Title: Vitis vinifera VIT_09s0054g00890 V-type proton ATPase catalytic subunit A

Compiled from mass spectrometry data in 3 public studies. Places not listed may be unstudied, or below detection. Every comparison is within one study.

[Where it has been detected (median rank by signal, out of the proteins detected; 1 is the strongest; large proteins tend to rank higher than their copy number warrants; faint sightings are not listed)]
- berry skin — rank 51 of 1000 (1 study)
- berry skin (Vitis vinifera with Vitis berlandieri with Vitis riparia) — rank 81 of 1000 (1 study)
- leaf petiole (Vitis vinifera with Grapevine red blotch virus) — rank 170 of 4000 (1 study)
- berry skin (Vitis vinifera with Vitis labrusca) — rank 85 of 820 (1 study)
- leaf petiole — rank 200 of 3900 (1 study)
- berry mesocarp — rank 150 of 1400 (1 study)
- leaf (Vitis vinifera with Grapevine red blotch virus) — rank 310 of 3000 (1 study)
- leaf — rank 330 of 2900 (1 study)
- young leaf (Vitis vinifera with Grapevine red blotch virus) — rank 310 of 2400 (1 study)
- young leaf — rank 320 of 2400 (1 study)